# RHTO_04342 3-beta hydroxysteroid dehydrogenase/isomerase, Rhodotorula toruloides [M7WGK5]

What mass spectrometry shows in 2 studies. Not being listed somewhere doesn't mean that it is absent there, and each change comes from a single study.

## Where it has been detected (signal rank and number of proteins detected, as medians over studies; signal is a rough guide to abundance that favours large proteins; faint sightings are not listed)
- cultured cells — no. 1200 of 2000 (1 study)

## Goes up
- Rhodotorula toruloides cells grown on xylose in batch bioreactors; 120 h stationary phase vs 48 h exponential phase: 2.2-fold (n=3)
- Rhodotorula toruloides cells grown on xylose in batch bioreactors; 168 h late stationary phase vs 48 h exponential phase: 3.2-fold (n=3)